# Collagen alpha-1(XII) chain (I79_009930) in Cricetulus griseus [G3HH34]

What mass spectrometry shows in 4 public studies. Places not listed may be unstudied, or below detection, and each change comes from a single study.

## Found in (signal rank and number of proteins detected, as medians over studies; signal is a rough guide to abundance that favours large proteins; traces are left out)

CHO-K1GS cells	rank 180 of 4700 (1 study)
CHO-K1 cells	rank 850 of 4400 (3 studies, 510 to 2800)

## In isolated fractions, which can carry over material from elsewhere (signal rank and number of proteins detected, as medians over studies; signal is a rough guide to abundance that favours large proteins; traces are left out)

CHO cells, subcellular fractions pooled	rank 840 of 4600 (1 study)

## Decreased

non-antibody-producing CHO-K1GS cells grown in shake-flask culture; stationary phase (168 h) vs exponential growth phase (96 h): 2.9x (n=4)